SCD1 – DENN domain and WD repeat-containing protein SCD1, Arabidopsis thaliana

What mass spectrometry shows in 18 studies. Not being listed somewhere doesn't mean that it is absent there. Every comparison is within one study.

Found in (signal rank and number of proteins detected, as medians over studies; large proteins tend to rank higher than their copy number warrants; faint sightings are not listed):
root [#1500 of 7600 (3 studies, 1300 to 4100)]
dry seed [#1400 of 2800 (1 study)]
seedling [#2200 of 5600 (6 studies, 1600 to 4100)]
shoot [#2000 of 3700 (1 study)]
leaf epidermis [#2400 of 3700 (1 study)]
seed [#3500 of 7800 (1 study)]
leaf epidermis (Arabidopsis thaliana with Fusarium graminearum) [#2400 of 3600 (1 study)]
cell suspension culture [#3300 of 4800 (1 study)]
whole plant [#4200 of 6500 (3 studies, 3200 to 6600)]

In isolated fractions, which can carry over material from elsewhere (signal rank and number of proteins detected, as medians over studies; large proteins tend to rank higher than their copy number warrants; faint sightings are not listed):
seed, polysomes [#1400 of 6400 (1 study)]

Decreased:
24 h white light vs 0 h (etiolated) — whole seedlings of Arabidopsis thaliana Col-0 grown 3 days in the dark — 2.6x (n=3)
72 h white light vs 0 h (etiolated) — whole seedlings of Arabidopsis thaliana Col-0 grown 3 days in the dark — 3.4x (n=3)

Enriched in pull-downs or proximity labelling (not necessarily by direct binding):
GFP-AGO1 pull-down vs Col-0 (no GFP) control pull-down, both after 1 h at 37°C — anti-GFP pull-downs from Arabidopsis thaliana seedlings — quantified only in GFP-AGO1 bait (n=4)